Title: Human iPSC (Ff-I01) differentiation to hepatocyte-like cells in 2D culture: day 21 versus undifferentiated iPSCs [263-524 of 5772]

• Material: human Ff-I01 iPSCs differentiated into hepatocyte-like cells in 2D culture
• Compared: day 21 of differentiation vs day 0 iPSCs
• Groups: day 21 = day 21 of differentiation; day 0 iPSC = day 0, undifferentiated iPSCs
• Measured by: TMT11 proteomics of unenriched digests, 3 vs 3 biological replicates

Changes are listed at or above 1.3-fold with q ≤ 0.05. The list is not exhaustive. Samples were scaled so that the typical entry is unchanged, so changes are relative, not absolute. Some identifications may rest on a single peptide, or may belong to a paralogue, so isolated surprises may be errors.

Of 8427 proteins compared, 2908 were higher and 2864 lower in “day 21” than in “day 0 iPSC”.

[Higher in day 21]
• ACOX2 – Peroxisomal acyl-coenzyme A oxidase 2 | 29-fold, 3/3 agree
• ELOVL1 – Very long chain fatty acid elongase 1 | 29-fold, 3/3 agree
• MX1 – Interferon-induced GTP-binding protein Mx1 | 29-fold, 3/3 agree
• HSD17B14 – L-fucose dehydrogenase | 29-fold, 2/2 agree
• PLXNC1 – Plexin-C1 | 29-fold, 3/3 agree
• C2CD2L – Phospholipid transfer protein C2CD2L | 28-fold, 3/3 agree
• MST1 – Hepatocyte growth factor-like protein | 28-fold, 3/3 agree
• SMPDL3A – Cyclic GMP-AMP phosphodiesterase SMPDL3A | 28-fold, 3/3 agree
• SLC5A9 – Sodium/glucose cotransporter 4 | 28-fold, 2/2 agree
• CTBS – Di-N-acetylchitobiase | 28-fold, 3/3 agree
• PECR – Peroxisomal trans-2-enoyl-CoA reductase | 28-fold, 3/3 agree
• PC – Pyruvate carboxylase, mitochondrial | 28-fold, 3/3 agree
• PLIN2 – Perilipin-2 | 28-fold, 3/3 agree
• F10 – Coagulation factor X | 28-fold, 3/3 agree
• SCUBE2 – Signal peptide, CUB and EGF-like domain-containing protein 2 | 28-fold, 3/3 agree
• SLC39A7 – Zinc transporter SLC39A7 | 27-fold, 3/3 agree
• ABHD6 – Monoacylglycerol lipase ABHD6 | 27-fold, 3/3 agree
• AHNAK – Neuroblast differentiation-associated protein AHNAK | 27-fold, 3/3 agree
• ACADS – Short-chain specific acyl-CoA dehydrogenase, mitochondrial | 27-fold, 3/3 agree
• EGFR – Epidermal growth factor receptor | 27-fold, 3/3 agree
• BDH1 – D-beta-hydroxybutyrate dehydrogenase, mitochondrial | 26-fold, 3/3 agree
• UGT2B15 – UDP-glucuronosyltransferase 2B15 | 26-fold, 3/3 agree
• NEU1 – Sialidase-1 | 26-fold, 3/3 agree
• TMT1B – Thiol S-methyltransferase TMT1B | 26-fold, 3/3 agree
• SLC39A5 – Zinc transporter ZIP5 | 25-fold, 2/2 agree
• SLC22A18 – Solute carrier family 22 member 18 | 25-fold, 3/3 agree
• TMEM37 – Voltage-dependent calcium channel gamma-like subunit | 25-fold, 2/2 agree
• PTK2B – Protein-tyrosine kinase 2-beta | 24-fold, 3/3 agree
• RGS3 – Regulator of G-protein signaling 3 | 24-fold, 3/3 agree
• MAOA – Amine oxidase [flavin-containing] A | 24-fold, 3/3 agree
• C12orf75 – Overexpressed in colon carcinoma 1 protein | 24-fold, 3/3 agree
• MPC2 – Mitochondrial pyruvate carrier 2 | 24-fold, 3/3 agree
• CPT1A – Carnitine O-palmitoyltransferase 1, liver isoform | 24-fold, 3/3 agree
• AKR1D1 – Aldo-keto reductase family 1 member D1 | 24-fold, 3/3 agree
• AGPAT2 – 1-acyl-sn-glycerol-3-phosphate acyltransferase beta | 23-fold, 3/3 agree
• SLC15A1 – Solute carrier family 15 member 1 | 23-fold, 2/2 agree
• P4HB – Protein disulfide-isomerase | 23-fold, 3/3 agree
• SLC2A5 – Solute carrier family 2, facilitated glucose transporter member 5 | 23-fold, 2/2 agree
• HSDL2 – Hydroxysteroid dehydrogenase-like protein 2 | 23-fold, 3/3 agree
• DENND4A – C-myc promoter-binding protein | 23-fold, 2/2 agree
• HGSNAT – Heparan-alpha-glucosaminide N-acetyltransferase | 23-fold, 3/3 agree
• CLN3 – Battenin | 23-fold, 2/2 agree
• TPP1 – Tripeptidyl-peptidase 1 | 23-fold, 3/3 agree
• SLCO2B1 – Solute carrier organic anion transporter family member 2B1 | 23-fold, 3/3 agree
• PNPLA3 – 1-acylglycerol-3-phosphate O-acyltransferase PNPLA3 | 23-fold, 3/3 agree
• LCP1 – Plastin-2 | 23-fold, 3/3 agree
• SLC35F6 – Solute carrier family 35 member F6 | 22-fold, 3/3 agree
• OAS3 – 2'-5'-oligoadenylate synthase 3 | 22-fold, 2/2 agree
• TGM2 – Protein-glutamine gamma-glutamyltransferase 2 | 22-fold, 3/3 agree
• ALDH6A1 – Methylmalonate-semialdehyde/malonate-semialdehyde dehydrogenase [acylating], mitochondrial | 22-fold, 3/3 agree
• AGXT2 – Alanine--glyoxylate aminotransferase 2, mitochondrial | 22-fold, 3/3 agree
• ECHDC2 – Enoyl-CoA hydratase domain-containing protein 2, mitochondrial | 22-fold, 3/3 agree
• MXRA7 – Matrix-remodeling-associated protein 7 | 22-fold, 3/3 agree
• CYB5R1 – NADH-cytochrome b5 reductase 1 | 21-fold, 3/3 agree
• SOAT1 – Sterol O-acyltransferase 1 | 21-fold, 3/3 agree
• CHST9 – Carbohydrate sulfotransferase 9 | 21-fold, 3/3 agree
• ISG15 – Ubiquitin-like protein ISG15 | 21-fold, 3/3 agree
• PROS1 – Vitamin K-dependent protein S | 21-fold, 3/3 agree
• CTSH – Pro-cathepsin H | 21-fold, 3/3 agree
• CST3 – Cystatin-C | 21-fold, 3/3 agree
• MBNL1 – Muscleblind-like protein 1 | 21-fold, 3/3 agree
• FLRT3 – Leucine-rich repeat transmembrane protein FLRT3 | 21-fold, 3/3 agree
• DNAJC25 – DnaJ homolog subfamily C member 25 | 21-fold, 3/3 agree
• RAB6C – Ras-related protein Rab-6C | 20-fold, 2/2 agree
• CCDC175 – Coiled-coil domain-containing protein 175 | 20-fold, 3/3 agree
• PDIA5 – Protein disulfide-isomerase A5 | 20-fold, 3/3 agree
• KRTCAP2 – Dolichyl-diphosphooligosaccharide--protein glycosyltransferase subunit KCP2 | 20-fold, 2/2 agree
• TRAM1 – Translocating chain-associated membrane protein 1 | 20-fold, 3/3 agree
• TFF1 – Trefoil factor 1 | 20-fold, 3/3 agree
• SERPINA5 – Plasma serine protease inhibitor | 20-fold, 3/3 agree
• DPF3 – Zinc finger protein DPF3 | 20-fold, 3/3 agree
• YIPF5 – Protein YIPF5 | 20-fold, 3/3 agree
• LOXL4 – Lysyl oxidase homolog 4 | 19-fold, 3/3 agree
• DPYS – Dihydropyrimidinase | 19-fold, 3/3 agree
• SURF4 – Surfeit locus protein 4 | 19-fold, 3/3 agree
• ARSE – Arylsulfatase E | 19-fold, 3/3 agree
• KLB – Beta-klotho | 19-fold, 3/3 agree
• ABCA1 – Phospholipid-transporting ATPase ABCA1 | 19-fold, 3/3 agree
• SSR1 – Translocon-associated protein subunit alpha | 19-fold, 3/3 agree
• PROC – Vitamin K-dependent protein C | 19-fold, 2/2 agree
• SH3TC1 – SH3 domain and tetratricopeptide repeat-containing protein 1 | 19-fold, 3/3 agree
• SSFA2 – Sperm-specific antigen 2 | 19-fold, 3/3 agree
• FUCA1 – Tissue alpha-L-fucosidase | 19-fold, 3/3 agree
• CKAP4 – Cytoskeleton-associated protein 4 | 19-fold, 3/3 agree
• GGCX – Vitamin K-dependent gamma-carboxylase | 19-fold, 3/3 agree
• PRICKLE2 – Prickle-like protein 2 | 18-fold, 2/2 agree
• TMEM41A – Transmembrane protein 41A | 18-fold, 3/3 agree
• C6orf163 – Uncharacterized protein C6orf163 | 18-fold, 3/3 agree
• TNC – Tenascin | 18-fold, 3/3 agree
• GPC3 – Glypican-3 | 18-fold, 3/3 agree
• ANXA2 – Annexin A2 | 18-fold, 3/3 agree
• C11orf54 – Ester hydrolase C11orf54 | 18-fold, 3/3 agree
• B4GALT1 – Beta-1,4-galactosyltransferase 1 | 18-fold, 3/3 agree
• IGDCC4 – Immunoglobulin superfamily DCC subclass member 4 | 18-fold, 3/3 agree
• DTX3L – E3 ubiquitin-protein ligase DTX3L | 18-fold, 3/3 agree
• IGF2 – Insulin-like growth factor 2 | 18-fold, 3/3 agree
• LPGAT1 – Acyl-CoA:lysophosphatidylglycerol acyltransferase 1 | 18-fold, 3/3 agree
• ENTPD7 – Ectonucleoside triphosphate diphosphohydrolase 7 | 18-fold, 3/3 agree
• GPD1 – Glycerol-3-phosphate dehydrogenase [NAD(+)], cytoplasmic | 18-fold, 3/3 agree
• SLCO4C1 – Solute carrier organic anion transporter family member 4C1 | 18-fold, 2/2 agree
• MPZL2 – Myelin protein zero-like protein 2 | 18-fold, 3/3 agree
• SCARB2 – Lysosome membrane protein 2 | 18-fold, 3/3 agree
• H1-0 – Histone H1.0 | 18-fold, 3/3 agree
• CYP27A1 – Sterol 26-hydroxylase, mitochondrial | 18-fold, 3/3 agree
• TCIRG1 – V-type proton ATPase 116 kDa subunit a 3 | 18-fold, 3/3 agree
• AKAP5 – A-kinase anchor protein 5 | 18-fold, 3/3 agree
• NPC2 – Epididymal secretory protein E1 | 17-fold, 3/3 agree
• ADIPOR1 – Adiponectin receptor protein 1 | 17-fold, 3/3 agree
• RETSAT – All-trans-retinol 13,14-reductase | 17-fold, 3/3 agree
• LIPC – Hepatic triacylglycerol lipase | 17-fold, 3/3 agree
• AMN – Protein amnionless | 17-fold, 3/3 agree
• CYBA – Cytochrome b-245 light chain | 17-fold, 3/3 agree
• SIGIRR – Single Ig IL-1-related receptor | 17-fold, 3/3 agree
• IRAG2 – Inositol 1,4,5-triphosphate receptor associated 2 | 17-fold, 2/2 agree
• LMF1 – Lipase maturation factor 1 | 17-fold, 3/3 agree
• CEBPA – CCAAT/enhancer-binding protein alpha | 17-fold, 3/3 agree
• FAM151A – Protein FAM151A | 17-fold, 3/3 agree
• TST – Thiosulfate sulfurtransferase | 17-fold, 3/3 agree
• ATP7B – Copper-transporting ATPase 2 | 17-fold, 3/3 agree
• ACOX1 – Peroxisomal acyl-coenzyme A oxidase 1 | 17-fold, 3/3 agree
• PRUNE2 – Protein prune homolog 2 | 17-fold, 2/2 agree
• PRXL2A – Peroxiredoxin-like 2A | 17-fold, 3/3 agree
• ARR3 – Arrestin-C | 16-fold, 3/3 agree
• YPEL2 – Protein yippee-like 2 | 16-fold, 3/3 agree
• P4HA2 – Prolyl 4-hydroxylase subunit alpha-2 | 16-fold, 3/3 agree
• LAMP2 – Lysosome-associated membrane glycoprotein 2 | 16-fold, 3/3 agree
• E9PPU0 | 16-fold, 3/3 agree
• ST6GAL1 – Beta-galactoside alpha-2,6-sialyltransferase 1 | 16-fold, 3/3 agree
• ESPN – Espin | 16-fold, 2/2 agree
• HDHD3 – Haloacid dehalogenase-like hydrolase domain-containing protein 3 | 16-fold, 3/3 agree
• CAPN6 – Calpain-6 | 16-fold, 3/3 agree

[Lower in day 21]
• MCM5 – DNA replication licensing factor MCM5 | 13-fold, 3/3 agree
• GMPS – GMP synthase [glutamine-hydrolyzing] | 13-fold, 3/3 agree
• KIF5A – Kinesin heavy chain isoform 5A | 13-fold, 3/3 agree
• SV2A – Synaptic vesicle glycoprotein 2A | 13-fold, 3/3 agree
• ISYNA1 – Inositol-3-phosphate synthase 1 | 13-fold, 3/3 agree
• NUF2 – Kinetochore protein Nuf2 | 12-fold, 3/3 agree
• OBI1 – ORC ubiquitin ligase 1 | 12-fold, 3/3 agree
• ZNF483 – Zinc finger protein 483 | 12-fold, 3/3 agree
• TCF12 – Transcription factor 12 | 12-fold, 3/3 agree
• BCAT1 – Branched-chain-amino-acid aminotransferase, cytosolic | 12-fold, 3/3 agree
• ZNF706 – Zinc finger protein 706 | 12-fold, 3/3 agree
• ACOT7 – Cytosolic acyl coenzyme A thioester hydrolase | 12-fold, 3/3 agree
• CALB1 – Calbindin | 12-fold, 2/2 agree
• PFAS – Phosphoribosylformylglycinamidine synthase | 12-fold, 3/3 agree
• MKI67 – Proliferation marker protein Ki-67 | 12-fold, 3/3 agree
• SKA3 – Spindle and kinetochore-associated protein 3 | 12-fold, 3/3 agree
• PCNA – Proliferating cell nuclear antigen | 12-fold, 3/3 agree
• TTC26 – Intraflagellar transport protein 56 | 12-fold, 3/3 agree
• N4BP3 – NEDD4-binding protein 3 | 12-fold, 3/3 agree
• LIN28A – Protein lin-28 homolog A | 12-fold, 3/3 agree
• PACSIN1 – Protein kinase C and casein kinase substrate in neurons protein 1 | 12-fold, 2/2 agree
• DSCC1 – Sister chromatid cohesion protein DCC1 | 12-fold, 3/3 agree
• PSIP1 – PC4 and SFRS1-interacting protein | 12-fold, 3/3 agree
• SMC4 – Structural maintenance of chromosomes protein 4 | 12-fold, 3/3 agree
• FANCI – Fanconi anemia group I protein | 11-fold, 3/3 agree
• MT-ND1 – NADH-ubiquinone oxidoreductase chain 1 | 11-fold, 3/3 agree
• FHL1 – Four and a half LIM domains protein 1 | 11-fold, 3/3 agree
• NCAPG – Condensin complex subunit 3 | 11-fold, 3/3 agree
• TCF7L1 – Transcription factor 7-like 1 | 11-fold, 3/3 agree
• CFDP1 – Craniofacial development protein 1 | 11-fold, 3/3 agree
• SMC2 – Structural maintenance of chromosomes protein 2 | 11-fold, 3/3 agree
• FANCD2 – Fanconi anemia group D2 protein | 11-fold, 3/3 agree
• CFAP36 – Cilia- and flagella-associated protein 36 | 11-fold, 2/2 agree
• ENO2 – Gamma-enolase | 11-fold, 3/3 agree
• LRIG1 – Leucine-rich repeats and immunoglobulin-like domains protein 1 | 11-fold, 3/3 agree
• VAV3 – Guanine nucleotide exchange factor VAV3 | 11-fold, 2/2 agree
• DPCD – Protein DPCD | 11-fold, 3/3 agree
• MCMBP – Mini-chromosome maintenance complex-binding protein | 11-fold, 3/3 agree
• GTSE1 – G2 and S phase-expressed protein 1 | 11-fold, 3/3 agree
• CADM2 – Cell adhesion molecule 2 | 11-fold, 2/2 agree
• CDC20 – Cell division cycle protein 20 homolog | 11-fold, 3/3 agree
• MIS18A – Protein Mis18-alpha | 11-fold, 3/3 agree
• CCNA2 – Cyclin-A2 | 11-fold, 3/3 agree
• PYCARD – Apoptosis-associated speck-like protein containing a CARD | 11-fold, 3/3 agree
• PHGDH – D-3-phosphoglycerate dehydrogenase | 11-fold, 3/3 agree
• KIAA0101 – PCNA-associated factor | 11-fold, 3/3 agree
• ZSWIM9 – Uncharacterized protein ZSWIM9 | 11-fold, 3/3 agree
• POLA2 – DNA polymerase alpha subunit B | 11-fold, 3/3 agree
• CHTF8 – Chromosome transmission fidelity protein 8 homolog | 11-fold, 3/3 agree
• SEPHS1 – Selenide, water dikinase 1 | 11-fold, 3/3 agree
• SEMA6A – Semaphorin-6A | 11-fold, 3/3 agree
• PUS7 – Pseudouridylate synthase 7 homolog | 10-fold, 3/3 agree
• SEPT3 – Neuronal-specific septin-3 | 10-fold, 3/3 agree
• ADSS1 – Adenylosuccinate synthetase isozyme 1 | 10-fold, 3/3 agree
• MCM8 – DNA helicase MCM8 | 10-fold, 2/2 agree
• UBR7 – Putative E3 ubiquitin-protein ligase UBR7 | 10-fold, 3/3 agree
• TIMELESS – Protein timeless homolog | 10-fold, 3/3 agree
• ASMTL – Probable bifunctional dTTP/UTP pyrophosphatase/methyltransferase protein | 10-fold, 3/3 agree
• CDCA3 – Cell division cycle-associated protein 3 | 10-fold, 3/3 agree
• ZNF738 – Protein ZNF738 | 10-fold, 3/3 agree
• RBPMS2 – RNA-binding protein with multiple splicing 2 | 10-fold, 3/3 agree
• NCAPH – Condensin complex subunit 2 | 10-fold, 3/3 agree
• MTBP – Mdm2-binding protein | 10-fold, 2/2 agree
• CHAF1A – Chromatin assembly factor 1 subunit A | 9.9-fold, 3/3 agree
• UBE2E2 – Ubiquitin-conjugating enzyme E2 E2 | 9.9-fold, 3/3 agree
• POLE4 – DNA polymerase epsilon subunit 4 | 9.9-fold, 3/3 agree
• CHEK1 – Serine/threonine-protein kinase Chk1 | 9.9-fold, 3/3 agree
• PRPS1 – Ribose-phosphate pyrophosphokinase 1 | 9.8-fold, 3/3 agree
• ACBD6 – Acyl-CoA-binding domain-containing protein 6 | 9.8-fold, 3/3 agree
• QTRT1 – Queuine tRNA-ribosyltransferase catalytic subunit 1 | 9.7-fold, 3/3 agree
• GINS1 – DNA replication complex GINS protein PSF1 | 9.7-fold, 3/3 agree
• TTI2 – TELO2-interacting protein 2 | 9.6-fold, 3/3 agree
• FAM117B – Protein FAM117B | 9.6-fold, 3/3 agree
• SPC24 – Kinetochore protein Spc24 | 9.6-fold, 3/3 agree
• PFKM – ATP-dependent 6-phosphofructokinase, muscle type | 9.5-fold, 3/3 agree
• AMER1 – APC membrane recruitment protein 1 | 9.5-fold, 2/2 agree
• RNF7 – RING-box protein 2 | 9.5-fold, 3/3 agree
• YBX2 – Y-box-binding protein 2 | 9.4-fold, 3/3 agree
• SUPT16H – FACT complex subunit SPT16 | 9.3-fold, 3/3 agree
• IGFBP2 – Insulin-like growth factor-binding protein 2 | 9.3-fold, 3/3 agree
• TGS1 – Trimethylguanosine synthase | 9.3-fold, 3/3 agree
• CETN3 – Centrin-3 | 9.2-fold, 2/2 agree
• HERC5 – E3 ISG15--protein ligase HERC5 | 9.2-fold, 3/3 agree
• GNAO1 – Guanine nucleotide-binding protein G(o) subunit alpha | 9.2-fold, 3/3 agree
• POLD1 – DNA polymerase | 9.1-fold, 3/3 agree
• CAMKV – CaM kinase-like vesicle-associated protein | 9-fold, 3/3 agree
• IVNS1ABP – Influenza virus NS1A-binding protein | 9-fold, 3/3 agree
• PMS1 – PMS1 protein homolog 1 | 8.9-fold, 3/3 agree
• CDC7 – Cell division cycle 7-related protein kinase | 8.9-fold, 3/3 agree
• BBLN – Bublin coiled-coil protein | 8.9-fold, 3/3 agree
• AURKB – Aurora kinase B | 8.8-fold, 3/3 agree
• HSPBP1 – Hsp70-binding protein 1 | 8.8-fold, 3/3 agree
• SLC4A7 – Sodium bicarbonate cotransporter 3 | 8.7-fold, 3/3 agree
• CKAP2L – Cytoskeleton-associated protein 2-like | 8.7-fold, 2/2 agree
• POLD2 – DNA polymerase delta subunit 2 | 8.6-fold, 3/3 agree
• FIGNL1 – Fidgetin-like protein 1 | 8.5-fold, 3/3 agree
• BST2 – Bone marrow stromal antigen 2 | 8.5-fold, 3/3 agree
• RNASEH2C – Ribonuclease H2 subunit C | 8.5-fold, 3/3 agree
• ABI2 – Abl interactor 2 | 8.4-fold, 3/3 agree
• ZNF121 – Zinc finger protein 121 | 8.4-fold, 3/3 agree
• CDC25C – M-phase inducer phosphatase 3 | 8.4-fold, 3/3 agree
• CKAP2 – Cytoskeleton-associated protein 2 | 8.4-fold, 3/3 agree
• RBPMS – RNA-binding protein with multiple splicing | 8.4-fold, 3/3 agree
• ZNF532 – Zinc finger protein 532 | 8.4-fold, 3/3 agree
• RAVER1 – Ribonucleoprotein PTB-binding 1 | 8.3-fold, 2/2 agree
• RPA1 – Replication protein A 70 kDa DNA-binding subunit | 8.3-fold, 3/3 agree
• MTHFD1 – C-1-tetrahydrofolate synthase, cytoplasmic | 8.3-fold, 3/3 agree
• CRIP2 – Cysteine-rich protein 2 | 8.3-fold, 2/2 agree
• PHF6 – PHD finger protein 6 | 8.3-fold, 3/3 agree
• ZNF268 – Zinc finger protein 10 | 8.3-fold, 3/3 agree
• FGFBP3 – Fibroblast growth factor-binding protein 3 | 8.2-fold, 2/2 agree
• SLC7A1 – High affinity cationic amino acid transporter 1 | 8.2-fold, 3/3 agree
• CENPO – Centromere protein O | 8.2-fold, 3/3 agree
• DPYSL4 – Dihydropyrimidinase-related protein 4 | 8.1-fold, 3/3 agree
• CYB5R2 – NADH-cytochrome b5 reductase 2 | 8.1-fold, 3/3 agree
• NAA40 – N-alpha-acetyltransferase 40 | 8.1-fold, 3/3 agree
• RAD51AP1 – RAD51-associated protein 1 | 8.1-fold, 3/3 agree
• NES – Nestin | 8.1-fold, 3/3 agree
• LRRN1 – Leucine-rich repeat neuronal protein 1 | 8.1-fold, 3/3 agree
• AIF1L – Allograft inflammatory factor 1-like | 8.1-fold, 3/3 agree
• CACYBP – Calcyclin-binding protein | 8.1-fold, 3/3 agree
• PTMA – Prothymosin alpha | 8.1-fold, 3/3 agree
• SPC25 – Kinetochore protein Spc25 | 8-fold, 3/3 agree
• KCTD15 – BTB/POZ domain-containing protein KCTD15 | 7.9-fold, 3/3 agree
• AS3MT – Arsenite methyltransferase | 7.9-fold, 3/3 agree
• CHTF18 – Chromosome transmission fidelity protein 18 homolog | 7.9-fold, 3/3 agree
• HASPIN – Serine/threonine-protein kinase haspin | 7.9-fold, 3/3 agree
• RMI1 – RecQ-mediated genome instability protein 1 | 7.9-fold, 3/3 agree
• BUB1 – Mitotic checkpoint serine/threonine-protein kinase BUB1 | 7.8-fold, 3/3 agree
• MSH2 – DNA mismatch repair protein Msh2 | 7.8-fold, 3/3 agree
• KIF18A – Kinesin-like protein KIF18A | 7.8-fold, 3/3 agree